# Sus scrofa ALG5 (dolichyl-phosphate beta-glucosyltransferase) [A0A287AV93]

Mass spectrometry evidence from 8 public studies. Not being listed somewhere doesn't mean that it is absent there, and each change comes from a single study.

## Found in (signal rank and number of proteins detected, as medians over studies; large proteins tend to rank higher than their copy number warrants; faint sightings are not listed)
- pancreas [no. 960 of 6500 (2 studies, 950 to 980)]
- liver [no. 1700 of 5600 (1 study)]
- distal colon [no. 1800 of 3200 (1 study)]
- anterior pituitary cells [no. 2600 of 6400 (1 study)]
- lung [no. 2400 of 4600 (1 study)]
- lung [no. 3600 of 6100 (1 study)]
- pancreatic ductal organoids [no. 5000 of 8300 (1 study)]